## Sus scrofa LGALS4 (Galectin-4)

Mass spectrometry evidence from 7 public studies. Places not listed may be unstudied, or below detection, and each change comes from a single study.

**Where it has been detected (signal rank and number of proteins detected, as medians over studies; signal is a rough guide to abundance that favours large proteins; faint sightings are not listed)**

cecum  no. 24 of 3500 (1 study)
stomach pylorus  no. 26 of 3000 (1 study)
stomach fundus  no. 32 of 2400 (1 study)
proximal colon  no. 42 of 3500 (1 study)
distal colon  no. 46 of 3200 (1 study)
ileum  no. 66 of 3300 (1 study)
duodenum  no. 81 of 3500 (1 study)
jejunum  no. 280 of 3500 (1 study)
feces (microbial community with Sus scrofa domesticus)  no. 85 of 160 (1 study)
jejunum  no. 260 of 1300 (1 study)
jejunum (Sus scrofa domesticus with Porcine epidemic diarrhea virus)  no. 350 of 1300 (1 study)
small intestine submucosa  no. 410 of 1300 (1 study)
pancreatic ductal organoids  no. 2600 of 8300 (1 study)

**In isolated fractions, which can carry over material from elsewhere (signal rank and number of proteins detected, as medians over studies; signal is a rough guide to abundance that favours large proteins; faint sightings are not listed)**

gastric parietal cells, tubulovesicles  no. 80 of 2400 (1 study)
gastric parietal cells, stimulation-associated vesicles  no. 110 of 2400 (1 study)
small intestine, extracellular matrix  no. 90 of 700 (1 study)
small intestine, decellularized extracellular matrix  no. 69 of 320 (1 study)